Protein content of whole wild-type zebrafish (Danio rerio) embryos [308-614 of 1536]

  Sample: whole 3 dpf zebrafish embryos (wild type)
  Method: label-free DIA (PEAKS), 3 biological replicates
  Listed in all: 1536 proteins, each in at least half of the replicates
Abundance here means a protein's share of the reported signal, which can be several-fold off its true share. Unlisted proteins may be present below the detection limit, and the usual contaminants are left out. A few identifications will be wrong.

gene,description,amount (ppm),found_in
sardh,"Sarcosine dehydrogenase, mitochondrial",450,3/3
si:ch211-250g4.3,Titin homolog,450,3/3
aldh18a1,Delta-1-pyrroline-5-carboxylate synthase,450,3/3
LOC103910031,Large ribosomal subunit protein eL6,450,3/3
ndufv2,"NADH dehydrogenase [ubiquinone] flavoprotein 2, mitochondrial",450,3/3
ube2v1,Ubiquitin-conjugating enzyme E2 variant 1,440,3/3
gcat,"2-amino-3-ketobutyrate coenzyme A ligase, mitochondrial",440,3/3
ndufa7,NADH dehydrogenase [ubiquinone] 1 alpha subcomplex subunit 7,440,2/3
phgdh,D-3-phosphoglycerate dehydrogenase,440,3/3
cfl1l,Cfl1 protein,440,3/3
actn4,"Actinin, alpha 4",440,3/3
hnrnpm,Heterogeneous nuclear ribonucleoprotein M,440,3/3
cct7,T-complex protein 1 subunit eta,440,3/3
dars1,"Aspartate--tRNA ligase, cytoplasmic",430,3/3
tyrp1b,"5,6-dihydroxyindole-2-carboxylic acid oxidase",430,3/3
si:ch73-366l1.5,FILIA-N KH-like domain-containing protein isoform X1,430,3/3
uqcrc2b,"Cytochrome b-c1 complex subunit 2, mitochondrial",430,3/3
prps1a,Ribose-phosphate pyrophosphokinase 1,430,3/3
ptena,"Phosphatidylinositol 3,4,5-trisphosphate 3-phosphatase and dual-specificity protein phosphatase PTEN",430,3/3
aldh2.2,aldehyde dehydrogenase (NAD(+)),430,3/3
jph2,Junctophilin,430,3/3
clta,Clathrin light chain,420,3/3
phb,Prohibitin,420,3/3
sf3b1,Splicing factor 3B subunit 1,420,3/3
calr3b,Calreticulin,420,3/3
elavl1a,ELAV-like protein,410,3/3
col18a1a,Col18a1 protein,410,3/3
cryba1b,"Crystallin, beta A1b",410,3/3
aldh2.1,aldehyde dehydrogenase (NAD(+)),410,3/3
wu:fj22d03,Uncharacterized protein isoform X1,410,3/3
hbbe2,Embryonic globin beta e2,410,3/3
mybpc2b,"Myosin-binding protein C, fast-type",410,3/3
vdac1,Non-selective voltage-gated ion channel VDAC1,410,3/3
fkbp1aa,peptidylprolyl isomerase,400,3/3
krt92,Zgc:109868,400,3/3
myh6,Atrial myosin heavy chain,400,2/3
retsatl,"Inactive all-trans-retinol 13,14-reductase precursor",400,3/3
aars1,Alanine--tRNA ligase,400,3/3
fabp4a,Fatty acid binding protein 11a,400,3/3
prss59.1,trypsin,400,3/3
ckmt1,"Creatine kinase U-type, mitochondrial",400,3/3
ppib,Peptidyl-prolyl cis-trans isomerase,400,3/3
prss59.2,trypsin,390,3/3
prdx6,Peroxiredoxin-6,390,3/3
pfn2b,Profilin,390,3/3
rpl27a,Large ribosomal subunit protein uL15,390,3/3
psma6b,Proteasome subunit alpha type,390,3/3
lypla2,palmitoyl-protein hydrolase,390,3/3
smc2,Structural maintenance of chromosomes protein,390,3/3
cst14b.1,Cystatin-B,390,3/3
got1,Aspartate aminotransferase,390,3/3
f2,Prothrombin,390,3/3
LOC108179220,Vimentin,390,3/3
si:ch211-173k16.6,beta-N-acetylhexosaminidase,390,3/3
pa2g4b,"Proliferation-associated 2G4, b",390,3/3
pcca,"Propionyl-CoA carboxylase alpha chain, mitochondrial",390,3/3
psma1,Proteasome subunit alpha type,390,3/3
serbp1a,SERPINE1 mRNA binding protein 1,390,3/3
myhz1.1l,"Myosin heavy chain, fast skeletal muscle",390,3/3
igf2bp1,Insulin-like growth factor 2 mRNA-binding protein 1,390,3/3
mcm2,DNA replication licensing factor MCM2,380,3/3
vat1,Synaptic vesicle membrane protein VAT-1 homolog,380,3/3
elavl1b,ELAV-like protein,380,3/3
si:dkey-183i3.5,Uncharacterized protein LOC566445,380,3/3
col12a1a,Collagen alpha-1(XII) chain,380,3/3
ndufb10,NADH dehydrogenase [ubiquinone] 1 beta subcomplex subunit 10,380,3/3
idh3a,Isocitrate dehydrogenase,380,3/3
dnm1l,Dynamin-1-like protein,380,3/3
ywhaqa,"Tyrosine 3-monooxygenase/tryptophan 5-monooxygenase activation protein, theta polypeptide a",380,3/3
gdi2,Rab GDP dissociation inhibitor,380,3/3
cs,Citrate synthase,380,3/3
tpd52l2b,Tpd52 like 2b isoform X9,380,3/3
mcm5,DNA replication licensing factor MCM5,380,3/3
npepps,Aminopeptidase,380,3/3
hnrpkl,Heterogeneous nuclear ribonucleoprotein K,380,3/3
anxa1b,Annexin,370,3/3
psmb6,Proteasome subunit beta,370,3/3
aldh6a1,"Methylmalonate-semialdehyde/malonate-semialdehyde dehydrogenase [acylating], mitochondrial",370,3/3
rab11bb,small monomeric GTPase,370,3/3
adh8b,Alcohol dehydrogenase 8b,370,3/3
oxsr1b,Serine/threonine-protein kinase OSR1,370,3/3
actn3b,Actinin alpha 3b,370,3/3
tgfbi,Transforming growth factor-beta-induced protein ig-h3,370,3/3
ahcyl1,Adenosylhomocysteinase,370,3/3
hspa4a,Heat shock 70 kDa protein 4a,370,3/3
rab11a,small monomeric GTPase,370,3/3
sub1a,Activated RNA polymerase II transcriptional coactivator p15,370,3/3
aldocb,Fructose-bisphosphate aldolase,360,3/3
f11r.1,Junctional adhesion molecule A,360,3/3
kpnb3,Importin-5,360,3/3
khsrp,Far upstream element-binding protein 2,360,3/3
vdac3,Non-selective voltage-gated ion channel VDAC3,360,3/3
vps13d,Intermembrane lipid transfer protein VPS13D isoform X2,360,3/3
mcm6,DNA replication licensing factor MCM6,360,3/3
col1a1a,Chihuahua,360,3/3
ndufb4,NADH dehydrogenase [ubiquinone] 1 beta subcomplex subunit 4,360,3/3
aldoab,Fructose-bisphosphate aldolase,360,3/3
flot1b,Flotillin,360,3/3
apex1,exodeoxyribonuclease III,350,3/3
rab11al,small monomeric GTPase,350,3/3
eppk1,Epiplakin,350,3/3
tuba4l,Tubulin alpha chain,350,3/3
immt,MICOS complex subunit MIC60,350,3/3
aifm1,"Apoptosis-inducing factor 1, mitochondrial",350,3/3
cand1,Cullin-associated NEDD8-dissociated protein 1,350,3/3
capns1b,Calpain small subunit 1b isoform X1,350,3/3
npc2.1,NPC intracellular cholesterol transporter 2,350,3/3
nars1,"Asparagine--tRNA ligase, cytoplasmic",350,3/3
dlst,"Dihydrolipoyllysine-residue succinyltransferase component of 2-oxoglutarate dehydrogenase complex, mitochondrial",350,3/3
npm1b,Nucleophosmin,350,3/3
cct6a,"Chaperonin-containing TCP1, subunit 6A (zeta 1)",350,3/3
cct5,T-complex protein 1 subunit epsilon,350,3/3
ywhaz,14-3-3 protein zeta/delta,350,3/3
uba1,E1 ubiquitin-activating enzyme,350,3/3
epyc,Epiphycan,350,3/3
tcea1,Transcription elongation factor,350,3/3
nnt,"NAD(P) transhydrogenase, mitochondrial",350,3/3
safb,Scaffold attachment factor B,340,3/3
LOC100536182,Ras-related protein Rab-25,340,3/3
col9a1b,"Collagen, type IX, alpha 1b",340,3/3
dspb,Desmoplakin-B,340,3/3
stip1,Stress-induced-phosphoprotein 1,340,3/3
zgc:77262,RNA-binding protein 14,340,3/3
cast,Calpastatin,340,3/3
stom,Erythrocyte band 7 integral membrane protein isoform 1,340,3/3
stoml3b,Stomatin (EPB72)-like 3b,340,3/3
ckap4,Cytoskeleton-associated protein 4,340,3/3
ahcyl2b,Adenosylhomocysteinase,340,3/3
hdlbpa,Vigilin,340,3/3
ddx5,RNA helicase,340,3/3
col14a1b,Collagen alpha-1(XIV) chain,340,3/3
eif4a1a,RNA helicase,340,3/3
mthfd1b,"C-1-tetrahydrofolate synthase, cytoplasmic",340,3/3
hspa4b,Heat shock 70 kDa protein 4,340,3/3
cotl1,Coactosin-like protein,340,3/3
jac1,Aerolysin-like protein isoform X2,330,3/3
zgc:162944,Uncharacterized protein LOC569993,330,3/3
tars1,threonine--tRNA ligase,330,3/3
gfus.2,GDP-L-fucose synthase,330,3/3
gars1,Glycine--tRNA ligase,330,3/3
col6a2,Collagen alpha-2(VI) chain,330,3/3
nono,Non-POU domain-containing octamer-binding protein,330,3/3
col12a1b,Collagen alpha-1(XII) chain,320,3/3
calr3a,Calreticulin,320,3/3
hadhab,"Trifunctional enzyme subunit alpha, mitochondrial",320,3/3
arhgdia,Rho GDP-dissociation inhibitor 1,320,3/3
sucla2,Succinate--CoA ligase,320,3/3
copa,Coatomer subunit alpha,320,3/3
gfap,Glial fibrillary acidic protein,320,3/3
eef1a2,Elongation factor 1-alpha,320,3/3
tuba1b,Tubulin alpha chain,320,3/3
anxa4,Annexin,320,3/3
pcbp2,Pcbp2 protein,320,3/3
atp1a1a.1,Sodium/potassium-transporting ATPase subunit alpha,310,3/3
eef1db,"Elongation factor-1, delta, b",310,3/3
rpl5b,Large ribosomal subunit protein uL18,310,3/3
fbp1b,"Fructose-1,6-bisphosphatase 1",310,3/3
mdh1ab,Malate dehydrogenase,310,3/3
pcxa,Pyruvate carboxylase,310,3/3
col28a2a,Collagen alpha-1(XXVIII) chain,310,3/3
fkbp2,peptidylprolyl isomerase,310,3/3
capns1a,Calpain small subunit 1a,310,3/3
sb:cb283,Uncharacterized protein LOC767682,310,3/3
rrbp1b,Ribosome-binding protein 1b,310,3/3
ranbp1,Ran-specific GTPase-activating protein,310,3/3
vars1,Valine--tRNA ligase,310,3/3
sec61b,Protein transport protein Sec61 subunit beta,310,3/3
vcla,Vinculin,310,3/3
eif4a2,RNA helicase,310,3/3
rpn2,Dolichyl-diphosphooligosaccharide--protein glycosyltransferase subunit 2,310,3/3
im:7148385,Uncharacterized protein im:7148385,300,3/3
eif2s1b,Eukaryotic translation initiation factor 2 subunit 1,300,3/3
fubp1,Far upstream element (FUSE)-binding protein 1,300,3/3
cpsf6,Cleavage and polyadenylation specificity factor subunit 6,300,3/3
hadhb,"Trifunctional enzyme subunit beta, mitochondrial",300,3/3
plecb,Plectin isoform X1,300,3/3
rac3b,Rac family small GTPase 3b,300,2/3
acaa2,"3-ketoacyl-CoA thiolase, mitochondrial",300,3/3
snrnp200,Activating signal cointegrator 1 complex subunit 3,300,3/3
ryr1b,Ryanodine receptor 1,300,3/3
eif4h,Eukaryotic translation initiation factor 4H,300,3/3
ssr1,Translocon-associated protein subunit alpha,300,3/3
bpnt1,"3'(2'),5'-bisphosphate nucleotidase 1",300,3/3
yars1,Tyrosine--tRNA ligase,300,3/3
ppp1cab,Serine/threonine-protein phosphatase,300,3/3
flot1a,Flotillin,300,3/3
gart,Trifunctional purine biosynthetic protein adenosine-3,300,3/3
mcm3,DNA replication licensing factor MCM3,290,3/3
impdh1b,Inosine-5'-monophosphate dehydrogenase,290,3/3
dldh,Dihydrolipoyl dehydrogenase,290,3/3
ampd1,AMP deaminase,290,3/3
gsta.1,glutathione transferase,290,3/3
hnrnpdl,Heterogeneous nuclear ribonucleoprotein D-like,290,3/3
si:dkey-56m19.5,Calphotin,290,3/3
dao.3,D-amino-acid oxidase,290,3/3
psma6a,Proteasome subunit alpha type,290,3/3
wu:fc22b06,Sarcalumenin,290,3/3
gnao1a,Guanine nucleotide-binding protein G(o) subunit alpha,290,3/3
sarnp,SAP domain-containing ribonucleoprotein,290,3/3
mapta,Microtubule-associated protein,290,3/3
adh5,S-(hydroxymethyl)glutathione dehydrogenase,290,3/3
psmc2,26S proteasome regulatory subunit 7,290,3/3
ift172,Intraflagellar transport protein 172 homolog,290,3/3
ywhae1,14-3-3 protein epsilon,290,3/3
hmgb3a,High mobility group box 3a,290,3/3
iars1,"Isoleucine--tRNA ligase, cytoplasmic",290,3/3
a2ml,Alpha-2 macroglobulin-like protein,290,3/3
ubc,Polyubiquitin-C,290,3/3
msna,Moesin a isoform X1,280,3/3
ppa1b,inorganic diphosphatase,280,3/3
matn4,Matrilin-4 isoform X4,280,3/3
tln1,Talin-1 isoform X2,280,3/3
atp5pf,"ATP synthase-coupling factor 6, mitochondrial",280,3/3
ugp2b,UTP--glucose-1-phosphate uridylyltransferase,280,2/3
hspb1,Heat shock protein beta-1,280,3/3
gsta.2,Glutathione S-transferase,280,3/3
septin6,Septin,280,3/3
bcat2,Branched-chain-amino-acid aminotransferase,280,3/3
flnba,Filamin-B isoform X2,280,3/3
slc25a12,Calcium-binding mitochondrial carrier protein Aralar1,280,3/3
lum,Lumican,280,3/3
ywhaqb,14-3-3 protein theta,280,3/3
rab15,Ras-related protein Rab-15,280,3/3
myom1a,Myomesin 1a (Skelemin) isoform X2,280,3/3
acta1b,"Actin alpha 1, skeletal muscle b",280,3/3
ces2a,Carboxylic ester hydrolase,270,3/3
zgc:56235,Non-selective voltage-gated ion channel VDAC3,270,3/3
gcn1,Stalled ribosome sensor GCN1,270,3/3
vim,Vimentin,270,3/3
ryr3,Ryanodine receptor 3 isoform X4,270,3/3
tmpoa,Thymopoietin a,270,3/3
eif3c,Eukaryotic translation initiation factor 3 subunit C,270,3/3
LOC100535417,"Fumarate hydratase, mitochondrial",270,3/3
myh9b,Myosin-9,270,3/3
gfpt1,glutamine--fructose-6-phosphate transaminase (isomerizing),270,3/3
ddx19b,RNA helicase,270,3/3
tnnt3a,Fast skeletal muscle troponin T,270,3/3
LOC137487349,Glutathione S-transferase,270,3/3
acsl1b,Long-chain-fatty-acid--CoA ligase,270,3/3
snrpa1,Small nuclear ribonucleoprotein polypeptide A',270,3/3
abce1,ATP-binding cassette sub-family E member 1,270,3/3
flot2a,Flotillin,270,3/3
cnp,"2',3'-cyclic-nucleotide 3'-phosphodiesterase",270,3/3
psma8,Proteasome subunit alpha type,270,3/3
LOC137491493,T-complex protein 1 subunit beta-like,270,3/3
insm2,Insulinoma-associated protein 2,270,3/3
gnb4b,"Guanine nucleotide binding protein (G protein), beta polypeptide 4b isoform X1",270,2/3
atp5po,"ATP synthase peripheral stalk subunit OSCP, mitochondrial",270,3/3
cox6b2,Cytochrome c oxidase subunit,270,3/3
hint1,Histidine triad nucleotide-binding protein 1,270,3/3
eif3f,Eukaryotic translation initiation factor 3 subunit F,270,3/3
dnaja2a,DnaJ homolog subfamily A member 2,270,3/3
atxn2l,Ataxin 2-like,270,3/3
mapk3,Mitogen-activated protein kinase,260,3/3
impdh1a,Inosine-5'-monophosphate dehydrogenase,260,3/3
sptbn2,Spectrin beta chain,260,3/3
mcm4,DNA replication licensing factor MCM4,260,3/3
hnrnpul1l,Heterogeneous nuclear ribonucleoprotein U-like protein 1,260,3/3
dynll1,Dynein light chain,260,3/3
ppp1caa,Serine/threonine-protein phosphatase,260,3/3
ak2,"Adenylate kinase 2, mitochondrial",260,3/3
pdhb,Pyruvate dehydrogenase E1 component subunit beta,260,3/3
serpinf1,Pigment epithelium-derived factor precursor,260,3/3
wdr1,WD repeat domain 1,260,3/3
ptgr1.2,Prostaglandin reductase 1,260,3/3
nsfl1c,NSFL1 cofactor p47,260,3/3
gmps,GMP synthase [glutamine-hydrolyzing],260,3/3
cdc5l,Cell division cycle 5-like protein,260,3/3
acadvl,"Very long-chain specific acyl-CoA dehydrogenase, mitochondrial",260,3/3
rtn4a,Reticulon,260,3/3
tubb2,Tubulin beta chain,260,3/3
cltca,Clathrin heavy chain,260,3/3
gpm6aa,DMbeta1,260,3/3
cbx3a,"Chromobox homolog 3a (HP1 gamma homolog, Drosophila)",260,3/3
ssrp1a,FACT complex subunit SSRP1,260,3/3
h2az2b,Histone H2A,260,3/3
si:ch211-125o16.4,Neuroblast differentiation-associated protein AHNAK,260,3/3
vclb,Vinculin,260,3/3
uqcrc2a,Ubiquinol-cytochrome c reductase core protein 2a,260,3/3
cirbpa,Cold-inducible RNA-binding protein A,260,3/3
atp6v1aa,H(+)-transporting two-sector ATPase,260,3/3
atp2a2b,Calcium-transporting ATPase,260,3/3
evplb,Envoplakin,260,3/3
ndufs3,"NADH dehydrogenase [ubiquinone] iron-sulfur protein 3, mitochondrial",250,3/3
api5,Apoptosis inhibitor 5,250,3/3
etf1b,Eukaryotic peptide chain release factor subunit 1,250,3/3
copb2,Coatomer subunit beta',250,3/3
tgm2b,Protein-glutamine gamma-glutamyltransferase 2,250,3/3
txndc5,Thioredoxin domain-containing protein 5,250,3/3
si:ch73-189n23.1,Uncharacterized protein LOC100126117 precursor,250,3/3
capn2b,calpain-2,250,3/3
atp6v1ab,H(+)-transporting two-sector ATPase,250,3/3
pycr1b,Pyrroline-5-carboxylate reductase,250,3/3
gsto2,Glutathione S-transferase omega,250,3/3
psmd13,26S proteasome non-ATPase regulatory subunit 13,250,3/3
eif3s10,Eukaryotic translation initiation factor 3 subunit A,250,3/3
cbr1l,carbonyl reductase (NADPH),250,3/3
uchl5,Ubiquitin carboxyl-terminal hydrolase,250,3/3
tncb,Tenascin isoform X3,250,3/3
etfa,Electron transfer flavoprotein subunit alpha,250,3/3
hnrnpub,Heterogeneous nuclear ribonucleoprotein U,250,3/3
psmc5,26S proteasome regulatory subunit 8,250,3/3
ywhah,14-3-3 protein eta,250,3/3
esd,S-formylglutathione hydrolase,240,3/3
scinla,Macrophage-capping protein,240,3/3
elavl3,ELAV-like protein,240,3/3
tyr,Tyrosinase,240,3/3